# Saccharomyces cerevisiae Prefoldin subunit 6 (YKE2) [P52553]

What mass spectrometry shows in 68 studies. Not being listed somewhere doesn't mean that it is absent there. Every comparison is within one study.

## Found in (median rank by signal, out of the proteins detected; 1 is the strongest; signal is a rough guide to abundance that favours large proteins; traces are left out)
* colonies; rank 340 of 2500 (1 study)
* cultured cells; rank 770 of 3100 (63 studies, middle half 500 to 1100)
* meiotic cells; rank 910 of 2600 (1 study)

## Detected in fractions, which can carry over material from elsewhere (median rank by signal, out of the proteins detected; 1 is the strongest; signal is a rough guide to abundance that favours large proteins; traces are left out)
* cultured cells, cytosol; rank 650 of 2600 (1 study)
* cultured cells, soluble fraction; rank 680 of 2700 (1 study)

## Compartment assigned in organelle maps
* cytosol (UniProt gives nucleus); yeast cells

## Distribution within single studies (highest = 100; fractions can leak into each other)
* fractions of cultured cells: whole 100, crude membranes 10, carbonate-washed membranes 9
* fractions of cultured cells: cytosol 100, 1,000 g pellet 35, 3,000 g pellet 32, 6,000 g pellet 29, down to 78,000 g pellet 3

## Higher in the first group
* Saccharomyces cerevisiae cells | 42 °C for 60 min vs 25 °C, Hsf1-depleted Msn2/4-deleted cells | 2.6× (n=3)
* Saccharomyces cerevisiae cells | 37 °C for 60 min vs 25 °C, Hsf1-depleted Msn2/4-deleted cells | 2× (n=3)
* Saccharomyces cerevisiae cells | Hsf1 depletion with Msn2/Msn4 deletion vs wild type, at 42 °C for 60 min | 2.2× (n=3)
* clarified lysate of Saccharomyces cerevisiae BY4742 cells from log-phase culture | desiccated and rehydrated soluble fraction vs total lysate | 2.2× (n=3)
* haploid Saccharomyces cerevisiae cells grown in SCD medium | prior heat shock vs no heat shock, 1 h glucose starvation | 2.5× (n=4)

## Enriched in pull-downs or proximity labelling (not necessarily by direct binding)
* anti-GFP pull-downs from rapamycin-treated Saccharomyces cerevisiae cells | eGFP-Atg8 pull-down (Ede1 AIM mutant) vs untagged control | quantified only in Atg8 with Ede1 AIM mutant (n=4)